# CG2862, CG2862, isoform A in Drosophila melanogaster

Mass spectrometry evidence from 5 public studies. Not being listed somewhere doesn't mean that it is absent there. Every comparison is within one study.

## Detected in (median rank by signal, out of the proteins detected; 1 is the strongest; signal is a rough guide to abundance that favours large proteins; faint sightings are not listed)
- S2R+ cells  #440 of 4200 (1 study)
- whole body  #890 of 3100 (1 study)
- midgut  #840 of 1400 (1 study)
- male accessory gland  #930 of 1600 (1 study)

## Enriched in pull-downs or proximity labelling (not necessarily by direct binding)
- NeutrAvidin pull-downs of biotinylated proteins from fat body of Drosophila melanogaster larvae 6 h after wing imaginal disc ablation | cytosolic V5-TurboID vs lacZ without TurboID | quantified only in cytosolic V5-TurboID (n=3)